SAUSA300_1577, TPR domain protein, Staphylococcus aureus

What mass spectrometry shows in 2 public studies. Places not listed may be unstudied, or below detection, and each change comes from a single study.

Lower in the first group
• cells of Staphylococcus aureus USA300 LAC grown in TSB | 16 h vs 3 h of growth | 2.1× (n=4)
• Staphylococcus aureus JE2 (MRSA) cultures grown on agar | growth on bovine serum vs growth on BHI | 1.9× (n=5)
• Staphylococcus aureus JE2 (MRSA) cultures grown on agar | growth in milk vs growth on BHI | quantified only in BHI (n=5)
• Staphylococcus aureus JE2 (MRSA) cultures grown on agar | growth in milk vs growth on bovine serum | quantified only in Serum (n=5)